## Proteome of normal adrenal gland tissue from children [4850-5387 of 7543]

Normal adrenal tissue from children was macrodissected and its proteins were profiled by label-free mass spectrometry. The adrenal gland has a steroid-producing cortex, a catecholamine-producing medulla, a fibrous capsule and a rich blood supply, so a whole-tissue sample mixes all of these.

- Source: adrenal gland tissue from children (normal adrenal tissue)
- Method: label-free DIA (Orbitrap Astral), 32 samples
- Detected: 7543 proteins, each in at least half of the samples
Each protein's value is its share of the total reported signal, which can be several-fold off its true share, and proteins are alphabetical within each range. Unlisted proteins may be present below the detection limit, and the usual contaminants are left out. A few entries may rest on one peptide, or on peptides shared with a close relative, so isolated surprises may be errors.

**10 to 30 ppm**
Gene	Protein name
ABHD5	1-acylglycerol-3-phosphate O-acyltransferase ABHD5
ABLIM3	Actin-binding LIM protein 3
ABT1	Activator of basal transcription 1
ACAP2	Arf-GAP with coiled-coil, ANK repeat and PH domain-containing protein 2
ADA2	Adenosine deaminase 2
ADAMTSL1	ADAMTS-like protein 1
ADCK1	AarF domain-containing protein kinase 1
ADGB	Androglobin
ADO	2-aminoethanethiol dioxygenase
ADPGK	ADP-dependent glucokinase
ADSS1	Adenylosuccinate synthetase isozyme 1
AFAP1	Actin filament-associated protein 1
AFG2B	ATPase family gene 2 protein homolog B
AGTRAP	Type-1 angiotensin II receptor-associated protein
AGXT	Alanine--glyoxylate aminotransferase
AK9	Adenylate kinase 9
AKAP1	A-kinase anchor protein 1, mitochondrial
AKAP10	A-kinase anchor protein 10, mitochondrial
AKAP11	A-kinase anchor protein 11
AKR1C2	Aldo-keto reductase family 1 member C2
ALDH1A3	Retinaldehyde dehydrogenase 3
ALG1	Chitobiosyldiphosphodolichol beta-mannosyltransferase
ALG12	Dol-P-Man:Man(7)GlcNAc(2)-PP-Dol alpha-1,6-mannosyltransferase
ALOX5	Polyunsaturated fatty acid 5-lipoxygenase
AMT	Aminomethyltransferase, mitochondrial
ANAPC1	Anaphase-promoting complex subunit 1
ANAPC4	Anaphase-promoting complex subunit 4
ANAPC7	Anaphase-promoting complex subunit 7
ANGPTL2	Angiopoietin-related protein 2
ANKRD17	Ankyrin repeat domain-containing protein 17
AP1S2	AP-1 complex subunit sigma-2
AP4B1	AP-4 complex subunit beta-1
APOBR	Apolipoprotein B receptor
ARFGEF1	Brefeldin A-inhibited guanine nucleotide-exchange protein 1
ARHGAP10	Rho GTPase-activating protein 10
ARID1B	AT-rich interactive domain-containing protein 1B
ARL6	ADP-ribosylation factor-like protein 6
ARMC9	LisH domain-containing protein ARMC9
ARRDC1	Arrestin domain-containing protein 1
ASRGL1	Isoaspartyl peptidase/L-asparaginase
ATAT1	Alpha-tubulin N-acetyltransferase 1
ATG2A	Autophagy-related protein 2 homolog A
ATL1	Atlastin-1
ATP13A3	Polyamine-transporting ATPase 13A3
ATP6V0A2	V-type proton ATPase 116 kDa subunit a 2
ATXN7L3B	Ataxin-7-like protein 3B
AUP1	Lipid droplet-regulating VLDL assembly factor AUP1
BAD	Bcl2-associated agonist of cell death
BAG1	BAG family molecular chaperone regulator 1
BBS1	BBSome complex member BBS1
BCAP29	B-cell receptor-associated protein 29
BCAR1	Breast cancer anti-estrogen resistance protein 1
BCAT1	Branched-chain-amino-acid aminotransferase, cytosolic
BCCIP	BRCA2 and CDKN1A-interacting protein
BCO2	Carotenoid-cleaving dioxygenase, mitochondrial
BDH1	D-beta-hydroxybutyrate dehydrogenase, mitochondrial
BIN2	Bridging integrator 2
BLOC1S4	Biogenesis of lysosome-related organelles complex 1 subunit 4
BRD8	Bromodomain-containing protein 8
BST2	Bone marrow stromal antigen 2
BUD31	Protein BUD31 homolog
C9orf78	Splicing factor C9orf78
CACUL1	CDK2-associated and cullin domain-containing protein 1
CADPS2	Calcium-dependent secretion activator 2
CALCOCO1	Calcium-binding and coiled-coil domain-containing protein 1
CAMLG	Guided entry of tail-anchored proteins factor CAMLG
CANT1	Soluble calcium-activated nucleotidase 1
CAPN7	Calpain-7
CASP1	Caspase-1
CASP10	Caspase-10
CBL	E3 ubiquitin-protein ligase CBL
CBX4	E3 SUMO-protein ligase CBX4
CCDC171	Coiled-coil domain-containing protein 171
CCDC88A	Girdin
CCDC90B	Coiled-coil domain-containing protein 90B, mitochondrial
CCNYL1	Cyclin-Y-like protein 1
CDC27	Cell division cycle protein 27 homolog
CDC34	Ubiquitin-conjugating enzyme E2 R1
CDH1	Cadherin-1
CDK13	Cyclin-dependent kinase 13
CDK18	Cyclin-dependent kinase 18
CDK5RAP2	CDK5 regulatory subunit-associated protein 2
CENPC	Centromere protein C
CEP135	Centrosomal protein of 135 kDa
CEP43	Centrosomal protein 43
CEP44	Centrosomal protein of 44 kDa
CERS2	Ceramide synthase 2
CERS4	Ceramide synthase 4
CFDP1	Craniofacial development protein 1
CFHR4	Complement factor H-related protein 4
CHD8	Chromodomain-helicase-DNA-binding protein 8
CHKA	Choline kinase alpha
CHMP5	Charged multivesicular body protein 5
CHORDC1	Cysteine and histidine-rich domain-containing protein 1
CHST14	Carbohydrate sulfotransferase 14
CIC	Protein capicua homolog
CLCN7	H(+)/Cl(-) exchange transporter 7
CLDN5	Claudin-5
CLMN	Calmin
CLP1	Polyribonucleotide 5'-hydroxyl-kinase Clp1
CLSTN1	Calsyntenin-1
COG7	Conserved oligomeric Golgi complex subunit 7
COMT	Catechol O-methyltransferase
COX20	Cytochrome c oxidase assembly protein COX20, mitochondrial
CPEB4	Cytoplasmic polyadenylation element-binding protein 4
CPNE2	Copine-2
CPT1B	Carnitine O-palmitoyltransferase 1, muscle isoform
CRACD	Capping protein-inhibiting regulator of actin dynamics
CRTC1	CREB-regulated transcription coactivator 1
CTDSPL2	CTD small phosphatase-like protein 2
CTIF	CBP80/20-dependent translation initiation factor
CTSF	Cathepsin F
CXXC1	CXXC-type zinc finger protein 1
CYBC1	Cytochrome b-245 chaperone 1
CYLD	Ubiquitin carboxyl-terminal hydrolase CYLD
CYP2S1	Cytochrome P450 2S1
CYP7B1	Cytochrome P450 7B1
DBH	Dopamine beta-hydroxylase
DCAF1	DDB1- and CUL4-associated factor 1
DCAF5	DDB1- and CUL4-associated factor 5
DCP1A	mRNA-decapping enzyme 1A
DCUN1D1	DCN1-like protein 1
DDX50	ATP-dependent RNA helicase DDX50
DEPDC5	GATOR1 complex protein DEPDC5
DESI1	Desumoylating isopeptidase 1
DHX8	ATP-dependent RNA helicase DHX8
DLC1	Rho GTPase-activating protein 7
DLG3	Disks large homolog 3
DLGAP4	Disks large-associated protein 4
DNMT1	DNA (cytosine-5)-methyltransferase 1
DOCK10	Dedicator of cytokinesis protein 10
DOLPP1	Dolichyldiphosphatase 1
DPH2	2-(3-amino-3-carboxypropyl)histidine synthase subunit 2
DPP8	Dipeptidyl peptidase 8
DPY19L1	Protein C-mannosyl-transferase DPY19L1
DPYSL4	Dihydropyrimidinase-related protein 4
DTNBP1	Dysbindin
DYNC2H1	Cytoplasmic dynein 2 heavy chain 1
DYRK1A	Dual specificity tyrosine-phosphorylation-regulated kinase 1A
E2F4	Transcription factor E2F4
EDEM3	ER degradation-enhancing alpha-mannosidase-like protein 3
EHBP1	EH domain-binding protein 1
EHMT1	Histone-lysine N-methyltransferase EHMT1
EHMT2	Histone-lysine N-methyltransferase EHMT2
EIF2AK4	eIF-2-alpha kinase GCN2
EIF4ENIF1	Eukaryotic translation initiation factor 4E transporter
ELAC2	Zinc phosphodiesterase ELAC protein 2
ELP5	Elongator complex protein 5
ELP6	Elongator complex protein 6
EMC4	ER membrane protein complex subunit 4
ENOSF1	Mitochondrial enolase superfamily member 1
EP400	E1A-binding protein p400
EXOC6	Exocyst complex component 6
EXTL2	Exostosin-like 2
F10	Coagulation factor X
FABP1	Fatty acid-binding protein, liver
FADS2	Acyl-CoA 6-desaturase
FAM135A	Protein FAM135A
FAM91A1	Protein FAM91A1
FBLL1	RNA 2'-O-methyltransferase FBLL1
FBLN7	Fibulin-7
FBXL15	F-box/LRR-repeat protein 15
FBXW2	F-box/WD repeat-containing protein 2
FBXW8	F-box/WD repeat-containing protein 8
FCGR1A	High affinity immunoglobulin gamma Fc receptor I
FCRLA	Fc receptor-like A
FES	Tyrosine-protein kinase Fes/Fps
FETUB	Fetuin-B
FGD2	FYVE, RhoGEF and PH domain-containing protein 2
FIG4	Polyphosphoinositide phosphatase
FMR1	Fragile X messenger ribonucleoprotein 1
FNTB	Protein farnesyltransferase subunit beta
FREM2	FRAS1-related extracellular matrix protein 2
FRMD6	FERM domain-containing protein 6
FRZB	Secreted frizzled-related protein 3
FURIN	Furin
FUT8	Alpha-(1,6)-fucosyltransferase
G3BP2	Ras GTPase-activating protein-binding protein 2
GALNT12	Polypeptide N-acetylgalactosaminyltransferase 12
GATB	Glutamyl-tRNA(Gln) amidotransferase subunit B, mitochondrial
GCAT	2-amino-3-ketobutyrate coenzyme A ligase, mitochondrial
GGCT	Gamma-glutamylcyclotransferase
GGT1	Glutathione hydrolase 1 proenzyme
GJA1	Gap junction alpha-1 protein
GLCE	D-glucuronyl C5-epimerase
GLE1	mRNA export factor GLE1
GMEB1	Glucocorticoid modulatory element-binding protein 1
GMPR2	GMP reductase 2
GPAM	Glycerol-3-phosphate acyltransferase 1, mitochondrial
GPR107	Protein GPR107
GTPBP6	Putative GTP-binding protein 6
GUK1	Guanylate kinase
HAUS5	HAUS augmin-like complex subunit 5
HBM	Hemoglobin subunit mu
HCCS	Holocytochrome c-type synthase
HEATR5B	HEAT repeat-containing protein 5B
HERC2	E3 ubiquitin-protein ligase HERC2
HLA-F	HLA class I histocompatibility antigen, alpha chain F
HMCN1	Hemicentin-1
HPGD	15-hydroxyprostaglandin dehydrogenase [NAD(+)]
HSCB	Iron-sulfur cluster co-chaperone protein HscB
HSPB7	Heat shock protein beta-7
IFIT3	Interferon-induced protein with tetratricopeptide repeats 3
IGF2BP3	Insulin-like growth factor 2 mRNA-binding protein 3
IGF2R	Cation-independent mannose-6-phosphate receptor
IGFBP3	Insulin-like growth factor-binding protein 3
IGKJ1	Immunoglobulin kappa joining 1
IGKV1-17	Immunoglobulin kappa variable 1-17
IGLV2-18	Immunoglobulin lambda variable 2-18
IL1RAP	Interleukin-1 receptor accessory protein
IMPDH1	Inosine-5'-monophosphate dehydrogenase 1
INPP4A	Inositol polyphosphate-4-phosphatase type I A
INPP5K	Inositol polyphosphate 5-phosphatase K
IPO11	Importin-11
IRAK4	Interleukin-1 receptor-associated kinase 4
ISCA1	Iron-sulfur cluster assembly 1 homolog, mitochondrial
ITIH5	Inter-alpha-trypsin inhibitor heavy chain H5
ITPK1	Inositol-tetrakisphosphate 1-kinase
JUNB	Transcription factor JunB
KALRN	Kalirin
KCTD21	BTB/POZ domain-containing protein KCTD21
KCTD3	BTB/POZ domain-containing protein KCTD3
KDELR1	ER lumen protein-retaining receptor 1
KDM2A	Lysine-specific demethylase 2A
KDM5A	Lysine-specific demethylase 5A
KIAA0319L	Dyslexia-associated protein KIAA0319-like protein
KIF13A	Kinesin-like protein KIF13A
KIN	DNA/RNA-binding protein KIN17
KPNA4	Importin subunit alpha-3
KRT7	Keratin, type II cytoskeletal 7
LARP6	La-related protein 6
LATS1	Serine/threonine-protein kinase LATS1
LDB3	LIM domain-binding protein 3
LDHD	Probable D-lactate dehydrogenase, mitochondrial
LGALS8	Galectin-8
LMTK2	Serine/threonine-protein kinase LMTK2
LONRF2	LON peptidase N-terminal domain and RING finger protein 2
LPCAT2	Lysophosphatidylcholine acyltransferase 2
LRMDA	Leucine-rich melanocyte differentiation-associated protein
LRP10	Low-density lipoprotein receptor-related protein 10
LRRC41	Leucine-rich repeat-containing protein 41
LRSAM1	E3 ubiquitin-protein ligase LRSAM1
LTN1	E3 ubiquitin-protein ligase listerin
LTV1	Protein LTV1 homolog
LUC7L2	Putative RNA-binding protein Luc7-like 2
LYAR	Cell growth-regulating nucleolar protein
LYRM4	LYR motif-containing protein 4
MAGED1	Melanoma-associated antigen D1
MAP3K15	Mitogen-activated protein kinase kinase kinase 15
MAP3K4	Mitogen-activated protein kinase kinase kinase 4
MAP4K2	Mitogen-activated protein kinase kinase kinase kinase 2
MAP4K3	Mitogen-activated protein kinase kinase kinase kinase 3
MAPK7	Mitogen-activated protein kinase 7
MARK3	MAP/microtubule affinity-regulating kinase 3
MASP2	Mannan-binding lectin serine protease 2
MAST4	Microtubule-associated serine/threonine-protein kinase 4
MBLAC1	Metallo-beta-lactamase domain-containing protein 1
MCOLN1	Mucolipin-1
MCUR1	Mitochondrial calcium uniporter regulator 1
MDC1	Mediator of DNA damage checkpoint protein 1
MEA1	Male-enhanced antigen 1
MECR	Enoyl-[acyl-carrier-protein] reductase, mitochondrial
MED24	Mediator of RNA polymerase II transcription subunit 24
MED30	Mediator of RNA polymerase II transcription subunit 30
MEF2D	Myocyte-specific enhancer factor 2D
METTL14	N(6)-adenosine-methyltransferase non-catalytic subunit METTL14
METTL17	Ribosome assembly protein METTL17, mitochondrial
MFSD6	Major facilitator superfamily domain-containing protein 6
MIB2	E3 ubiquitin-protein ligase MIB2
MIGA2	Mitoguardin 2
MINDY3	Ubiquitin carboxyl-terminal hydrolase MINDY-3
MLF2	Myeloid leukemia factor 2
MMP9	Matrix metalloproteinase-9
MOB3A	MOB kinase activator 3A
MOB3C	MOB kinase activator 3C
MORC3	MORC family CW-type zinc finger protein 3
MPV17	Mitochondrial inner membrane protein Mpv17
MRPL20	Large ribosomal subunit protein bL20m
MRPL55	Large ribosomal subunit protein mL55
MRPS25	Small ribosomal subunit protein mS25
MRPS31	Small ribosomal subunit protein mS31
MSRB3	Methionine-R-sulfoxide reductase B3
MT-ND1	NADH-ubiquinone oxidoreductase chain 1
MTCL2	Microtubule cross-linking factor 2
MTFR1L	Mitochondrial fission regulator 1-like
MTMR10	Myotubularin-related protein 10
MTMR14	Phosphatidylinositol-3,5-bisphosphate 3-phosphatase MTMR14
MTMR3	Phosphatidylinositol-3,5-bisphosphate 3-phosphatase MTMR3
MTMR9	Myotubularin-related protein 9
MTR	Methionine synthase
MXD3	Max dimerization protein 3
MYD88	Myeloid differentiation primary response protein MyD88
MYO1G	Unconventional myosin-Ig
NAA16	N-alpha-acetyltransferase 16, NatA auxiliary subunit
NAA20	N-alpha-acetyltransferase 20
NAA30	N-alpha-acetyltransferase 30
NAA50	N-alpha-acetyltransferase 50
NBEAL2	Neurobeachin-like protein 2
NCALD	Neurocalcin-delta
NCOA2	Nuclear receptor coactivator 2
NCOR1	Nuclear receptor corepressor 1
NDEL1	Nuclear distribution protein nudE-like 1
NDUFAB1	Acyl carrier protein, mitochondrial
NEGR1	Neuronal growth regulator 1
NHS	Actin remodeling regulator NHS
NHSL2	NHS-like protein 2
NIFK	MKI67 FHA domain-interacting nucleolar phosphoprotein
NKAP	NF-kappa-B-activating protein
NKRF	NF-kappa-B-repressing factor
NLGN3	Neuroligin-3
NME7	Nucleoside diphosphate kinase homolog 7
NNMT	Nicotinamide N-methyltransferase
NOB1	RNA-binding protein NOB1
NOSTRIN	Nostrin
NOTCH2	Neurogenic locus notch homolog protein 2
NQO1	NAD(P)H dehydrogenase [quinone] 1
NR2C2AP	Nuclear receptor 2C2-associated protein
NR4A1	Nuclear receptor subfamily 4immunitygroup A member 1
NRIP2	Nuclear receptor-interacting protein 2
NT5DC3	5'-nucleotidase domain-containing protein 3
NXN	Nucleoredoxin
ODF2	Outer dense fiber protein 2
OMA1	Metalloendopeptidase OMA1, mitochondrial
ORC5	Origin recognition complex subunit 5
OSBPL5	Oxysterol-binding protein-related protein 5
OTUD6B	Deubiquitinase OTUD6B
OTUD7B	OTU domain-containing protein 7B
OXSM	3-oxoacyl-[acyl-carrier-protein] synthase, mitochondrial
P3H2	Prolyl 3-hydroxylase 2
P3H4	Endoplasmic reticulum protein SC65
P4HA2	Prolyl 4-hydroxylase subunit alpha-2
PABIR2	PABIR family member 2
PADI4	Protein-arginine deiminase type-4
PATL1	Protein PAT1 homolog 1
PBLD	Phenazine biosynthesis-like domain-containing protein
PBRM1	Protein polybromo-1
PBX3	Pre-B-cell leukemia transcription factor 3
PCDH1	Protocadherin-1
PCF11	Pre-mRNA cleavage complex 2 protein Pcf11
PCIF1	mRNA (2'-O-methyladenosine-N(6)-)-methyltransferase
PDCL	Phosducin-like protein
PDE4DIP	Myomegalin
PEAK1	Inactive tyrosine-protein kinase PEAK1
PEG3	Paternally-expressed gene 3 protein
PES1	Pescadillo homolog
PEX1	Peroxisomal ATPase PEX1
PEX2	Peroxisome biogenesis factor 2
PFKFB3	6-phosphofructo-2-kinase/fructose-2,6-bisphosphatase 3
PGAM2	Phosphoglycerate mutase 2
PGAP1	GPI inositol-deacylase
PHACTR4	Phosphatase and actin regulator 4
PHF10	PHD finger protein 10
PIEZO1	Piezo-type mechanosensitive ion channel component 1
PIGO	GPI ethanolamine phosphate transferase 3, catalytic subunit
PIGU	GPI-anchor transamidase component PIGU
PIK3CA	Phosphatidylinositol 4,5-bisphosphate 3-kinase catalytic subunit alpha isoform
PIP4P1	Type 1 phosphatidylinositol 4,5-bisphosphate 4-phosphatase
PISD	Phosphatidylserine decarboxylase proenzyme, mitochondrial
PITPNM1	Membrane-associated phosphatidylinositol transfer protein 1
PLCL2	Inactive phospholipase C-like protein 2
PLD1	Phospholipase D1
PLD2	Phospholipase D2
PLEKHF2	Pleckstrin homology domain-containing family F member 2
PLEKHJ1	Pleckstrin homology domain-containing family J member 1
PLPP6	Polyisoprenoid diphosphate/phosphate phosphohydrolase PLPP6
PLXNB1	Plexin-B1
PLXND1	Plexin-D1
POLD1	DNA polymerase delta catalytic subunit
POLR1B	DNA-directed RNA polymerase I subunit RPA2
POLR2G	DNA-directed RNA polymerase II subunit RPB7
POLR2L	DNA-directed RNA polymerases I, II, and III subunit RPABC5
POLRMT	DNA-directed RNA polymerase, mitochondrial
PPCDC	Phosphopantothenoylcysteine decarboxylase
PPFIBP2	Liprin-beta-2
PPIF	Peptidyl-prolyl cis-trans isomerase F, mitochondrial
PPIG	Peptidyl-prolyl cis-trans isomerase G
PPIP5K2	Inositol hexakisphosphate and diphosphoinositol-pentakisphosphate kinase 2
PPP1R10	Serine/threonine-protein phosphatase 1 regulatory subunit 10
PPP4R3B	Serine/threonine-protein phosphatase 4 regulatory subunit 3B
PPWD1	Peptidylprolyl isomerase domain and WD repeat-containing protein 1
PREX1	Phosphatidylinositol 3,4,5-trisphosphate-dependent Rac exchanger 1 protein
PRORP	Mitochondrial ribonuclease P catalytic subunit
PSTPIP2	Proline-serine-threonine phosphatase-interacting protein 2
PTDSS2	Phosphatidylserine synthase 2
PTGDS	Prostaglandin-H2 D-isomerase
PTPRJ	Receptor-type tyrosine-protein phosphatase eta
PUM3	Pumilio homolog 3
PVR	Poliovirus receptor
RAB3IL1	Guanine nucleotide exchange factor for Rab-3A
RABGAP1	Rab GTPase-activating protein 1
RBBP5	Retinoblastoma-binding protein 5
RBBP9	Serine hydrolase RBBP9
RBMXL1	RNA binding motif protein, X-linked-like-1
RCOR1	REST corepressor 1
REEP3	Receptor expression-enhancing protein 3
RFX5	DNA-binding protein RFX5
RGP1	RAB6A-GEF complex partner protein 2
RHOBTB3	Rho-related BTB domain-containing protein 3
RHOC	Rho-related GTP-binding protein RhoC
RIN1	Ras and Rab interactor 1
RIPOR3	RIPOR family member 3
RMC1	Regulator of MON1-CCZ1 complex
RNGTT	mRNA-capping enzyme
RNMT	mRNA cap guanine-N(7) methyltransferase
RPA3	Replication protein A 14 kDa subunit
RPE	Ribulose-phosphate 3-epimerase
RPL28	Large ribosomal subunit protein eL28
RPL37A	Large ribosomal subunit protein eL43
RPP38	Ribonuclease P protein subunit p38
RRM1	Ribonucleoside-diphosphate reductase large subunit
RRP15	RRP15-like protein
RSF1	Remodeling and spacing factor 1
RWDD4	RWD domain-containing protein 4
S1PR3	Sphingosine 1-phosphate receptor 3
SAMD1	Sterile alpha motif domain-containing protein 1
SAMD4B	Protein Smaug homolog 2
SAP130	Histone deacetylase complex subunit SAP130
SBNO1	Protein strawberry notch homolog 1
SCN7A	Sodium channel protein type 7 subunit alpha
SCRN3	Secernin-3
SDC1	Syndecan-1
SEC23B	Protein transport protein Sec23B
SELENOF	Selenoprotein F
SELENOH	Selenoprotein H
SELENOM	Selenoprotein M
SEPSECS	O-phosphoseryl-tRNA(Sec) selenium transferase
SERINC1	Serine incorporator 1
SESN1	Sestrin-1
SETD1A	Histone-lysine N-methyltransferase SETD1A
SETMAR	Histone-lysine N-methyltransferase SETMAR
SH2D3C	SH2 domain-containing protein 3C
SH3BP1	SH3 domain-binding protein 1
SH3BP4	SH3 domain-binding protein 4
SLC1A5	Neutral amino acid transporter B(0)
SLC23A2	Solute carrier family 23 member 2
SLC37A2	Glucose-6-phosphate exchanger SLC37A2
SLC40A1	Ferroportin
SLC46A1	Proton-coupled folate transporter
SLC8B1	Mitochondrial sodium/calcium exchanger protein
SLCO2B1	Solute carrier organic anion transporter family member 2B1
SLIT2	Slit homolog 2 protein
SMARCD2	SWI/SNF-related matrix-associated actin-dependent regulator of chromatin subfamily D member 2
SMC2	Structural maintenance of chromosomes protein 2
SMG8	Nonsense-mediated mRNA decay factor SMG8
SNRNP27	U4/U6.U5 small nuclear ribonucleoprotein 27 kDa protein
SNRPB2	U2 small nuclear ribonucleoprotein B''
SNX14	Sorting nexin-14
SNX27	Sorting nexin-27
SP1	Transcription factor Sp1
SPARC	SPARC
SPARCL1	SPARC-like protein 1
SPAST	Spastin
SPEN	Msx2-interacting protein
SPRYD7	SPRY domain-containing protein 7
SRA1	Steroid receptor RNA activator 1
SSBP4	Single-stranded DNA-binding protein 4
ST3GAL4	CMP-N-acetylneuraminate-beta-galactosamide-alpha-2,3-sialyltransferase 4
STAMBPL1	AMSH-like protease
STARD13	StAR-related lipid transfer protein 13
STAU2	Double-stranded RNA-binding protein Staufen homolog 2
STK25	Serine/threonine-protein kinase 25
STK38	Serine/threonine-protein kinase 38
STK39	STE20/SPS1-related proline-alanine-rich protein kinase
STRN4	Striatin-4
STS	Steryl-sulfatase
STX10	Syntaxin-10
STXBP5	Syntaxin-binding protein 5
SZRD1	SUZ RNA-binding domain-containing
TAF5	Transcription initiation factor TFIID subunit 5
TAF7	Transcription initiation factor TFIID subunit 7
TAGLN3	Transgelin-3
TBC1D22A	TBC1 domain family member 22A
TBX3	T-box transcription factor TBX3
TES	Testin
TESC	Calcineurin B homologous protein 3
TIMM17B	Mitochondrial import inner membrane translocase subunit Tim17-B
TMCO1	Calcium load-activated calcium channel
TMED8	Protein TMED8
TMEM214	Transmembrane protein 214
TMEM230	Transmembrane protein 230
TMEM30A	Cell cycle control protein 50A
TMEM51	Transmembrane protein 51
TMF1	TATA element modulatory factor
TOR1AIP2	Torsin-1A-interacting protein 2
TPD52	Tumor protein D52
TPPP	Tubulin polymerization-promoting protein
TPRKB	EKC/KEOPS complex subunit TPRKB
TRAPPC8	Trafficking protein particle complex subunit 8
TRIM2	Tripartite motif-containing protein 2
TRIM32	E3 ubiquitin-protein ligase TRIM32
TRIO	Triple functional domain protein
TRMT1	tRNA (guanine(26)-N(2))-dimethyltransferase
TRMT61A	tRNA (adenine(58)-N(1))-methyltransferase catalytic subunit TRMT61A
TRUB2	Pseudouridylate synthase TRUB2, mitochondrial
TTC28	Tetratricopeptide repeat protein 28
TTC39B	Tetratricopeptide repeat protein 39B
TTC5	Tetratricopeptide repeat protein 5
TUBA8	Tubulin alpha-8 chain
TXLNG	Gamma-taxilin
TXNDC15	Thioredoxin domain-containing protein 15
TXNIP	Thioredoxin-interacting protein
UBE2E2	Ubiquitin-conjugating enzyme E2 E2
UBE2Z	Ubiquitin-conjugating enzyme E2 Z
UBR2	E3 ubiquitin-protein ligase UBR2
UBR3	E3 ubiquitin-protein ligase UBR3
URB2	Unhealthy ribosome biogenesis protein 2 homolog
USP26	Ubiquitin carboxyl-terminal hydrolase 26
USP6NL	USP6 N-terminal-like protein
UTP25	U3 small nucleolar RNA-associated protein 25 homolog
VAC14	Protein VAC14 homolog
VAMP3	Vesicle-associated membrane protein 3
VANGL1	Vang-like protein 1
VEZT	Vezatin
VMA12	Vacuolar ATPase assembly protein VMA12
WDR3	WD repeat-containing protein 3
WDR33	pre-mRNA 3' end processing protein WDR33
WDR41	WD repeat-containing protein 41
WDR43	WD repeat-containing protein 43
WDR45	WD repeat domain phosphoinositide-interacting protein 4
WDR5	WD repeat-containing protein 5
WDR7	WD repeat-containing protein 7
WDR70	WD repeat-containing protein 70
WDR82	WD repeat-containing protein 82
WIPI2	WD repeat domain phosphoinositide-interacting protein 2
YARS2	Tyrosine--tRNA ligase, mitochondrial
YIPF6	Protein YIPF6
YTHDC2	3'-5' RNA helicase YTHDC2
YTHDF2	YTH domain-containing family protein 2
YY1	Transcriptional repressor protein YY1
YY2	Transcription factor YY2
ZBED1	E3 SUMO-protein ligase ZBED1
ZER1	Protein zer-1 homolog
ZFP91	E3 ubiquitin-protein ligase ZFP91
ZFYVE26	Zinc finger FYVE domain-containing protein 26
ZMYM3	Zinc finger MYM-type protein 3
ZNF521	Zinc finger protein 521
ZNG1A	Zinc-regulated GTPase metalloprotein activator 1A
ZRANB2	Zinc finger Ran-binding domain-containing protein 2